# Danio rerio nbas (NBAS subunit of NRZ tethering complex) [Q5TYW4]

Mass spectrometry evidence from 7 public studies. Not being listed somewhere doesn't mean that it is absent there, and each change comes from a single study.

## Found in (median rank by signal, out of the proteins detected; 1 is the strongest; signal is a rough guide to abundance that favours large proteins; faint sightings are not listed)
retina; rank 530 of 1300 (1 study)
larval trunk; rank 3000 of 6800 (1 study)
embryo; rank 2800 of 5700 (2 studies, 1100 to 4500)
liver; rank 2800 of 5200 (1 study)
sperm; rank 2700 of 4700 (1 study)
ventricle; rank 3500 of 5000 (1 study)
atrium; rank 3600 of 5300 (1 study)